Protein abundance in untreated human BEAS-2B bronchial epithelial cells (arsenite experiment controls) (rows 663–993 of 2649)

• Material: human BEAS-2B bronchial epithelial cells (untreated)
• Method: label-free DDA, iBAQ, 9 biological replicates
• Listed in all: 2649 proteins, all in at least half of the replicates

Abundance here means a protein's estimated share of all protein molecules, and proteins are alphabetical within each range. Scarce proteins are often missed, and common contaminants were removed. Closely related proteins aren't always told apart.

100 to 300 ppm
symbol	accession	description
ACAT1	P24752	Acetyl-CoA acetyltransferase, mitochondrial
ACOT7	O00154	Cytosolic acyl coenzyme A thioester hydrolase
AHSA1	O95433	Activator of 90 kDa heat shock protein ATPase homolog 1
AK4	P27144	Adenylate kinase 4, mitochondrial
ANXA7	P20073	Annexin A7
AP2B1	P63010	AP-2 complex subunit beta
APMAP	Q9HDC9	Adipocyte plasma membrane-associated protein
ATG3	Q9NT62	Ubiquitin-like-conjugating enzyme ATG3
ATP5MK	Q96IX5	ATP synthase F(0) complex subunit k, mitochondrial
ATP5PF	P18859	ATP synthase peripheral stalk subunit F6, mitochondrial
ATP6V1G1/ATP6V1G2	O75348	V-type proton ATPase subunit G 1
ATXN10	Q9UBB4	Ataxin-10
BAG2	O95816	BAG family molecular chaperone regulator 2
BLVRB	P30043	Flavin reductase (NADPH)
BSG	P35613	Basigin
BUB3	O43684	Mitotic checkpoint protein BUB3
CAPN2	P17655	Calpain-2 catalytic subunit
CAPRIN1	Q14444	Caprin-1
CBR1	P16152	Carbonyl reductase [NADPH] 1
CBX1	P83916	Chromobox protein homolog 1
CCDC124	Q96CT7	Coiled-coil domain-containing protein 124
CD81	P60033	CD81 antigen
CHLSN	Q9BRJ6	Protein cholesin
CLIC4	Q9Y696	Chloride intracellular channel protein 4
CNDP2	Q96KP4	Cytosolic non-specific dipeptidase
CSNK2A1/CSNK2A3	P68400	Casein kinase II subunit alpha
DHFR/DHFR2	P00374	Dihydrofolate reductase
DLD	P09622	Dihydrolipoyl dehydrogenase, mitochondrial
DLST	P36957	Dihydrolipoyllysine-residue succinyltransferase component of 2-oxoglutarate dehydrogenase complex, mitochondrial
DNAJA1	P31689	DnaJ homolog subfamily A member 1
DR1	Q01658	Protein Dr1
DTD1	Q8TEA8	D-aminoacyl-tRNA deacylase 1
EHD1	Q9H4M9	EH domain-containing protein 1
EIF1AX/EIF1AY	P47813	Eukaryotic translation initiation factor 1A, X-chromosomal
EIF2S2	P20042	Eukaryotic translation initiation factor 2 subunit 2
EIF3F	O00303	Eukaryotic translation initiation factor 3 subunit F
EIF3K	Q9UBQ5	Eukaryotic translation initiation factor 3 subunit K
EML4	Q9HC35	Echinoderm microtubule-associated protein-like 4
FAM50A	Q14320	Protein FAM50A
FBL	P22087	rRNA 2'-O-methyltransferase fibrillarin
FKBP4	Q02790	Peptidyl-prolyl cis-trans isomerase FKBP4
FUS	P35637	RNA-binding protein FUS
FXR1	P51114	RNA-binding protein FXR1
GDI1	P31150	Rab GDP dissociation inhibitor alpha
GLUL	P15104	Glutamine synthetase
GNPNAT1	Q96EK6	Glucosamine 6-phosphate N-acetyltransferase
GOT2	P00505	Aspartate aminotransferase, mitochondrial
GSN	P06396	Gelsolin
H3BN98	H3BN98	40S ribosomal protein S15a
HNRNPA0	Q13151	Heterogeneous nuclear ribonucleoprotein A0
HNRNPUL2	Q1KMD3	Heterogeneous nuclear ribonucleoprotein U-like protein 2
HPRT1	P00492	Hypoxanthine-guanine phosphoribosyltransferase
HSD17B12	Q53GQ0	Very-long-chain 3-oxoacyl-CoA reductase
IDH1	O75874	Isocitrate dehydrogenase [NADP] cytoplasmic
IGF2BP3	O00425	Insulin-like growth factor 2 mRNA-binding protein 3
ILF2	Q12905	Interleukin enhancer-binding factor 2
ITGA3	P26006	Integrin alpha-3
KIF5B	P33176	Kinesin-1 heavy chain
KRAS	P01116	GTPase KRas
LIN7C	Q9NUP9	Protein lin-7 homolog C
LMAN1	P49257	Protein ERGIC-53
LRPPRC	P42704	Leucine-rich PPR motif-containing protein, mitochondrial
LSM12	Q3MHD2	Protein LSM12
LSM8	O95777	U6 snRNA-associated Sm-like protein LSm8
LSS	P48449	Lanosterol synthase
MAGOH	P61326	Protein mago nashi homolog
MAPRE1	Q15691	Microtubule-associated protein RP/EB family member 1
MARCKSL1	P49006	MARCKS-related protein
MCM2	P49736	DNA replication licensing factor MCM2
MCM4	P33991	DNA replication licensing factor MCM4
MCM6	Q14566	DNA replication licensing factor MCM6
MRFAP1	Q9Y605	MORF4 family-associated protein 1
MVP	Q14764	Major vault protein
NAA50	Q9GZZ1	N-alpha-acetyltransferase 50
NCEH1	Q6PIU2	Neutral cholesterol ester hydrolase 1
NDUFA5	Q16718	NADH dehydrogenase [ubiquinone] 1 alpha subcomplex subunit 5
NDUFA8	P51970	NADH dehydrogenase [ubiquinone] 1 alpha subcomplex subunit 8
NSDHL	Q15738	Sterol-4-alpha-carboxylate 3-dehydrogenase, decarboxylating
NTMT1	Q9BV86	N-terminal Xaa-Pro-Lys N-methyltransferase 1
NUCKS1	Q9H1E3	Nuclear ubiquitous casein and cyclin-dependent kinase substrate 1
PAWR	Q96IZ0	PRKC apoptosis WT1 regulator protein
PCMT1	P22061	Protein-L-isoaspartate(D-aspartate) O-methyltransferase
PDXK	O00764	Pyridoxal kinase
PFDN4	Q9NQP4	Prefoldin subunit 4
PGLS	O95336	6-phosphogluconolactonase
PHPT1	Q9NRX4	14 kDa phosphohistidine phosphatase
PLIN3	O60664	Perilipin-3
PLS3	P13797	Plastin-3
POLR2H	P52434	DNA-directed RNA polymerases I, II, and III subunit RPABC3
PPIL1	Q9Y3C6	Peptidyl-prolyl cis-trans isomerase-like 1
PRKDC	P78527	DNA-dependent protein kinase catalytic subunit
PSAT1	Q9Y617	Phosphoserine aminotransferase
PSMB2	P49721	Proteasome subunit beta type-2
PSMB4	P28070	Proteasome subunit beta type-4
PSMC3	P17980	26S proteasome regulatory subunit 6A
PSMD9	O00233	26S proteasome non-ATPase regulatory subunit 9
PYGL	P06737	Glycogen phosphorylase, liver form
RAB5A	P20339	Ras-related protein Rab-5A
RARS1	P54136	Arginine--tRNA ligase, cytoplasmic
RBM14	Q96PK6	RNA-binding protein 14
RBM39	Q14498	RNA-binding protein 39
RCC1	P18754	Regulator of chromosome condensation
RDX	P35241	Radixin
RER1	O15258	Protein RER1
RNPEP	Q9H4A4	Aminopeptidase B
RPA1	P27694	Replication protein A 70 kDa DNA-binding subunit
RPN2	P04844	Dolichyl-diphosphooligosaccharide--protein glycosyltransferase subunit 2
RTRAF	Q9Y224	RNA transcription, translation and transport factor protein
SCD	O00767	Stearoyl-CoA desaturase
SEC13	P55735	Protein SEC13 homolog
SGTA	O43765	Small glutamine-rich tetratricopeptide repeat-containing protein alpha
SH3GL1	Q99961	Endophilin-A2
SLC1A5	Q15758	Neutral amino acid transporter B(0)
SLC25A6	P12236	ADP/ATP translocase 3
SLC2A1	P11166	Solute carrier family 2, facilitated glucose transporter member 1
SNRPN/SNRPB	P63162	Small nuclear ribonucleoprotein-associated protein N
SRP9	P49458	Signal recognition particle 9 kDa protein
SRSF7	Q16629	Serine/arginine-rich splicing factor 7
SRSF9	Q13242	Serine/arginine-rich splicing factor 9
STOML2	Q9UJZ1	Stomatin-like protein 2, mitochondrial
STX7	O15400	Syntaxin-7
SUB1	P53999	Activated RNA polymerase II transcriptional coactivator p15
SUCLG1	P53597	Succinate--CoA ligase [ADP/GDP-forming] subunit alpha, mitochondrial
SUMF2	Q8NBJ7	Inactive C-alpha-formylglycine-generating enzyme 2
SUMO1/SUMO1P1	P63165	Small ubiquitin-related modifier 1
SUPT16H	Q9Y5B9	FACT complex subunit SPT16
TMED4	Q7Z7H5	Transmembrane emp24 domain-containing protein 4
TMOD3	Q9NYL9	Tropomodulin-3
TOP2A	P11388	DNA topoisomerase 2-alpha
TPM1	H7BYY1	Tropomyosin 1
TUBA4A	P68366	Tubulin alpha-4A chain
TUBB4A	P04350	Tubulin beta-4A chain
TXNL1	O43396	Thioredoxin-like protein 1
UBAP2L	Q14157	Ubiquitin-associated protein 2-like
UBQLN1	Q9UMX0	Ubiquilin-1
UBXN1	Q04323	UBX domain-containing protein 1
VMP1	Q96GC9	Vacuole membrane protein 1
VTA1	Q9NP79	Vacuolar protein sorting-associated protein VTA1 homolog
WDR1	O75083	WD repeat-containing protein 1

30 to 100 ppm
gene_name	accession	protein
ABHD14B	Q96IU4	Putative protein-lysine deacylase ABHD14B
ACOT13	Q9NPJ3	Acyl-coenzyme A thioesterase 13
ACP1	P24666	Low molecular weight phosphotyrosine protein phosphatase
ACSL3	O95573	Fatty acid CoA ligase Acsl3
ACTG2/ACTA1/ACTC1/…	P63267	Actin, gamma-enteric smooth muscle
ACTR1A	P61163	Alpha-centractin
ADH5	P11766	Alcohol dehydrogenase class-3
AGFG1	P52594	Arf-GAP domain and FG repeat-containing protein 1
AGTRAP	Q6RW13	Type-1 angiotensin II receptor-associated protein
AIP	O00170	AH receptor-interacting protein
AKR1A1	P14550	Aldo-keto reductase family 1 member A1
AKR1B1	P15121	Aldo-keto reductase family 1 member B1
ALDH7A1	P49419	Alpha-aminoadipic semialdehyde dehydrogenase
ALDOC	P09972	Fructose-bisphosphate aldolase C
ANLN	Q9NQW6	Anillin
AP2M1	Q96CW1	AP-2 complex subunit mu
APEH	P13798	Acylamino-acid-releasing enzyme
API5	Q9BZZ5	Apoptosis inhibitor 5
ARF5	P84085	ADP-ribosylation factor 5
ARPC2	O15144	Actin-related protein 2/3 complex subunit 2
ARPC4	P59998	Actin-related protein 2/3 complex subunit 4
ASF1B/ASF1A	Q9NVP2	Histone chaperone ASF1B
ASPH	Q12797	Aspartyl/asparaginyl beta-hydroxylase
ATP6V1A	P38606	V-type proton ATPase catalytic subunit A
ATP6V1B2	P21281	V-type proton ATPase subunit B, brain isoform
BCAS2	O75934	Pre-mRNA-splicing factor SPF27
BLVRA	P53004	Biliverdin reductase A
CALD1	Q05682	Caldesmon
CAND1	Q86VP6	Cullin-associated NEDD8-dissociated protein 1
CARHSP1	Q9Y2V2	Calcium-regulated heat-stable protein 1
CAST	P20810	Calpastatin
CCAR2	Q8N163	Cell cycle and apoptosis regulator protein 2
CHCHD2/CHCHD2P9	Q9Y6H1	Coiled-coil-helix-coiled-coil-helix domain-containing protein 2
CLNS1A	P54105	Methylosome subunit pICln
CNN2	Q99439	Calponin-2
COPA	P53621	Coatomer subunit alpha
COPE	O14579	Coatomer subunit epsilon
COPS3	Q9UNS2	COP9 signalosome complex subunit 3
CORO1B	Q9BR76	Coronin-1B
CPSF6	Q16630	Cleavage and polyadenylation specificity factor subunit 6
CREB1	P16220	Cyclic AMP-responsive element-binding protein 1
CSTF2	P33240	Cleavage stimulation factor subunit 2
CTCF	P49711	Transcriptional repressor CTCF
CTNNB1	P35222	Catenin beta-1
CYB5R3	P00387	NADH-cytochrome b5 reductase 3
CZIB	Q9NWV4	CXXC motif containing zinc binding protein
DARS1	P14868	Aspartate--tRNA ligase, cytoplasmic
DAZAP1	Q96EP5	DAZ-associated protein 1
DFFA	O00273	DNA fragmentation factor subunit alpha
DHX15	O43143	ATP-dependent RNA helicase DHX15
DLAT	P10515	Dihydrolipoyllysine-residue acetyltransferase component of pyruvate dehydrogenase complex, mitochondrial
DNAJC8	O75937	DnaJ homolog subfamily C member 8
ECH1	Q13011	Delta(3,5)-Delta(2,4)-dienoyl-CoA isomerase, mitochondrial
ECI1	P42126	Enoyl-CoA delta isomerase 1, mitochondrial
EFHD1	Q9BUP0	EF-hand domain-containing protein D1
EFTUD2	Q15029	116 kDa U5 small nuclear ribonucleoprotein component
EIF3A	Q14152	Eukaryotic translation initiation factor 3 subunit A
EIF3B	P55884	Eukaryotic translation initiation factor 3 subunit B
EIF3G	O75821	Eukaryotic translation initiation factor 3 subunit G
EIF3J	O75822	Eukaryotic translation initiation factor 3 subunit J
EIF4G1	Q04637	Eukaryotic translation initiation factor 4 gamma 1
EMC2	Q15006	ER membrane protein complex subunit 2
ENO2	P09104	Gamma-enolase
ENSA	O43768	Alpha-endosulfine
EPB41L2	O43491	Band 4.1-like protein 2
EPRS1	P07814	Bifunctional glutamate/proline--tRNA ligase
ERO1A	Q96HE7	ERO1-like protein alpha
ESYT1	Q9BSJ8	Extended synaptotagmin-1
ETF1	P62495	Eukaryotic peptide chain release factor subunit 1
FAM3C	Q92520	Protein FAM3C
FARSB	Q9NSD9	Phenylalanine--tRNA ligase beta subunit
FKBP9	O95302	Peptidyl-prolyl cis-trans isomerase FKBP9
FTSJ3	Q8IY81	pre-rRNA 2'-O-ribose RNA methyltransferase FTSJ3
GART	P22102	Trifunctional purine biosynthetic protein adenosine-3
GLUD1	P00367	Glutamate dehydrogenase 1, mitochondrial
GRHPR	Q9UBQ7	Glyoxylate reductase/hydroxypyruvate reductase
HDLBP	Q00341	Vigilin
HIGD1A	Q9Y241	HIG1 domain family member 1A, mitochondrial
HLA-C	P10321	HLA class I histocompatibility antigen, C alpha chain
HMGA2	P52926	High mobility group protein HMGI-C
HSPE1	P61604	10 kDa heat shock protein, mitochondrial
IDH2	P48735	Isocitrate dehydrogenase [NADP], mitochondrial
IDI1	Q13907	Isopentenyl-diphosphate Delta-isomerase 1
IL18	Q14116	Interleukin-18
ILK	Q13418	Scaffold protein ILK
IMMT	Q16891	MICOS complex subunit MIC60
IPO5	O00410	Importin-5
KCTD12	Q96CX2	BTB/POZ domain-containing protein KCTD12
KTN1	Q86UP2	Kinectin
LAMP2	P13473	Lysosome-associated membrane glycoprotein 2
LGMN	Q99538	Legumain
LMAN2	Q12907	Vesicular integral-membrane protein VIP36
LTA4H	P09960	Leukotriene A-4 hydrolase
LUC7L2	Q9Y383	Putative RNA-binding protein Luc7-like 2
M6PR	P20645	Cation-dependent mannose-6-phosphate receptor
MAP1B	P46821	Microtubule-associated protein 1B
MAPK1	P28482	Mitogen-activated protein kinase 1
MBNL1/MBNL2	Q9NR56	Muscleblind-like protein 1
MCAM	P43121	Cell surface glycoprotein MUC18
MCM5	P33992	DNA replication licensing factor MCM5
MYL9	P24844	Myosin regulatory light polypeptide 9
MYO1C	O00159	Unconventional myosin-Ic
NANS	Q9NR45	N-acetylneuraminate-9-phosphate synthase
NCSTN	Q92542	Nicastrin
NDE1	Q9NXR1	Nuclear distribution protein nudE homolog 1
NDFIP2	Q9NV92	NEDD4 family-interacting protein 2
NDUFS3	O75489	NADH dehydrogenase [ubiquinone] iron-sulfur protein 3, mitochondrial
NDUFS8	O00217	NADH dehydrogenase [ubiquinone] iron-sulfur protein 8, mitochondrial
NMT1	P30419	Glycylpeptide N-tetradecanoyltransferase 1
NUCB1	Q02818	Nucleobindin-1
OAT	P04181	Ornithine aminotransferase, mitochondrial
OSTF1	Q92882	Osteoclast-stimulating factor 1
PAFAH1B2	P68402	Platelet-activating factor acetylhydrolase IB subunit alpha2
PFDN5	Q99471	Prefoldin subunit 5
PFKL	P17858	ATP-dependent 6-phosphofructokinase, liver type
PIN1	Q13526	Peptidyl-prolyl cis-trans isomerase NIMA-interacting 1
PLPBP	O94903	Pyridoxal phosphate homeostasis protein
POLR2E	P19388	DNA-directed RNA polymerases I, II, and III subunit RPABC1
PPA1	Q15181	Inorganic pyrophosphatase
PPP1CC	P36873	Serine/threonine-protein phosphatase PP1-gamma catalytic subunit
PPP2CA	P67775	Serine/threonine-protein phosphatase 2A catalytic subunit alpha isoform
PRRC1	Q96M27	Protein PRRC1
PRXL2A	Q9BRX8	Peroxiredoxin-like 2A
PSMA2	P25787	Proteasome subunit alpha type-2
PSMB3	P49720	Proteasome subunit beta type-3
PSMC4	P43686	26S proteasome regulatory subunit 6B
PSMD1	Q99460	26S proteasome non-ATPase regulatory subunit 1
PSMD2	Q13200	26S proteasome non-ATPase regulatory subunit 2
PSMD5	Q16401	26S proteasome non-ATPase regulatory subunit 5
PSMD7	P51665	26S proteasome non-ATPase regulatory subunit 7
PTGR1	Q14914	Prostaglandin reductase 1
PTRH2	Q9Y3E5	Peptidyl-tRNA hydrolase 2, mitochondrial
PYCR1	P32322	Pyrroline-5-carboxylate reductase 1, mitochondrial
RAB21	Q9UL25	Ras-related protein Rab-21
RALA	P11233	Ras-related protein Ral-A
RCN1	Q15293	Reticulocalbin-1
RDH11	Q8TC12	Retinol dehydrogenase 11
RPA3	P35244	Replication protein A 14 kDa subunit
RRM1	P23921	Ribonucleoside-diphosphate reductase large subunit
RSL24D1	Q9UHA3	Probable ribosome biogenesis protein RLP24
RTTN	Q86VV8	Rotatin
SARS1	P49591	Serine--tRNA ligase, cytoplasmic
SDF2L1	Q9HCN8	Stromal cell-derived factor 2-like protein 1
SEC62	Q99442	Translocation protein SEC62
SERPINB6	P35237	Serpin B6
SF3A1	Q15459	Splicing factor 3A subunit 1
SF3A3	Q12874	Splicing factor 3A subunit 3
SF3B3	Q15393	Splicing factor 3B subunit 3
SFXN1	Q9H9B4	Sideroflexin-1
SLC16A1	P53985	Monocarboxylate transporter 1
SLC39A14	Q15043	Metal cation symporter ZIP14
SLC7A5	Q01650	Large neutral amino acids transporter small subunit 1
SNRPA	P09012	U1 small nuclear ribonucleoprotein A
SNX6	Q9UNH7	Sorting nexin-6
SPTAN1	Q13813	Spectrin alpha chain, non-erythrocytic 1
SQSTM1	Q13501	Sequestosome-1
SRM	P19623	Spermidine synthase
SRSF10/SRSF12	O75494	Serine/arginine-rich splicing factor 10
STRAP	Q9Y3F4	Serine-threonine kinase receptor-associated protein
STX8	Q9UNK0	Syntaxin-8
SYAP1	Q96A49	Synapse-associated protein 1
SYF2	O95926	Pre-mRNA-splicing factor SYF2
TARS1	P26639	Threonine--tRNA ligase 1, cytoplasmic
TBCB	Q99426	Tubulin-folding cofactor B
TECR	Q9NZ01	Very-long-chain enoyl-CoA reductase
TFG	Q92734	Protein TFG
TFRC	P02786	Transferrin receptor protein 1
TIPRL	O75663	TIP41-like protein
TK1	P04183	Thymidine kinase, cytosolic
TMED2	Q15363	Transmembrane emp24 domain-containing protein 2
TOMM22	Q9NS69	Mitochondrial import receptor subunit TOM22 homolog
TOMM40	O96008	Mitochondrial import receptor subunit TOM40 homolog
TP53	P04637	Cellular tumor antigen p53
TPD52L2	O43399	Tumor protein D54
TRAPPC3	O43617	Trafficking protein particle complex subunit 3
TRIR	Q9BQ61	Telomerase RNA component interacting RNase
TSN	Q15631	Translin
TUBA1C	Q9BQE3	Tubulin alpha-1C chain
TUBB3	Q13509	Tubulin beta-3 chain
TWF1	Q12792	Twinfilin-1
TXN2	Q99757	Thioredoxin, mitochondrial
TXNDC12	O95881	Thioredoxin domain-containing protein 12
TXNDC17	Q9BRA2	Thioredoxin domain-containing protein 17
U2AF1	Q01081	Splicing factor U2AF 35 kDa subunit
U2AF2	P26368	Splicing factor U2AF 65 kDa subunit
UBE2C	O00762	Ubiquitin-conjugating enzyme E2 C
UPP1	Q16831	Uridine phosphorylase 1
VAMP2	P63027	Vesicle-associated membrane protein 2
VAPB	O95292	Vesicle-associated membrane protein-associated protein B/C
VDAC3	Q9Y277	Non-selective voltage-gated ion channel VDAC3
XPO1	O14980	Exportin-1
ZNF207	O43670	BUB3-interacting and GLEBS motif-containing protein ZNF207